## SCO2463 (ABC transporter), Streptomyces coelicolor

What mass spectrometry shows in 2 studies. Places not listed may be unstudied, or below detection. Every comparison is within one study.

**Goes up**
  mycelium of Streptomyces coelicolor M145 from batch fermentations; 41 h vs 29 h after inoculation (after vs before phosphate depletion): quantified only in M145 41 h (n=3)
  70S ribosome fractions from wild-type Streptomyces coelicolor A3(2) cells; tetracycline (0.25 µg/ml, 2 h) vs untreated, in wild type: 3.2× (n=4)

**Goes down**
  70S ribosome fractions from Streptomyces coelicolor A3(2) wblC deletion mutant cells vs 70S ribosome fractions from wild-type Streptomyces coelicolor A3(2) cells; wblC deletion vs wild type, both treated with tetracycline: 6.8× (n=4)